## Si:ch211-91p5.3 (si:ch211-91p5.3), Danio rerio

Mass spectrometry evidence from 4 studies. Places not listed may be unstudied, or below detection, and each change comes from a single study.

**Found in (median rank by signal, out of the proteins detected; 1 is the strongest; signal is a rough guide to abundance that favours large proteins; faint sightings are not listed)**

sperm | rank 530 of 4700 (1 study)
larval trunk | rank 1100 of 6800 (1 study)
liver | rank 2900 of 5200 (1 study)

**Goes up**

day 14 (stationary phase) vs day 8 (exponential phase) [zebrafish PAC2 embryonic cell line cultured cells]: 1.7-fold (n=4)
day 28 (late stationary phase) vs day 4 (early exponential phase) [zebrafish PAC2 embryonic cell line cultured cells]: 2-fold (n=3)
day 18 (early stationary phase) vs day 7 (mid-exponential phase) [zebrafish PAC2 embryonic cell line cultured cells]: 2.3-fold (n=3)